**ARPC4, Actin-related protein 2/3 complex subunit 4, Salmo salar**

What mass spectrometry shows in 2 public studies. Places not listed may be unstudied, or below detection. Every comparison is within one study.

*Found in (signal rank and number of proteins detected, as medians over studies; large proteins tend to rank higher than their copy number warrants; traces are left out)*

• telencephalon	no. 420 of 9700 (1 study)
• pituitary gland	no. 460 of 9400 (1 study)
• optic tectum	no. 490 of 9400 (1 study)
• cerebellum	no. 520 of 9300 (1 study)
• medulla oblongata	no. 630 of 9100 (1 study)
• skin mucus	no. 240 of 860 (1 study)